yellow-d2 (RH49821p) in Drosophila melanogaster

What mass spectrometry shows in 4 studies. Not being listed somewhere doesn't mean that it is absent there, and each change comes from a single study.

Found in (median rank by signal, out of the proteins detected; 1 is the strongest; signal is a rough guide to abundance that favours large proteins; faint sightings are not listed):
* prepupa — #2100 of 6900 (1 study)
* head — #3600 of 5800 (2 studies, 3400 to 3900)

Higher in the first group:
* Lsp2 RNAi vs lacZ RNAi control, in adult female Drosophila melanogaster at day 4: 1.5-fold (n=6)

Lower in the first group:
* POLγ exonuclease-deficient mtDNA mutator vs tamas wild-type control, in whole third instar Drosophila melanogaster larvae: 1.9-fold (n=4)
* heterozygous dilp1 mutation vs mtDNA mutator alone, in whole third instar Drosophila melanogaster larvae: 2.2-fold (n=4)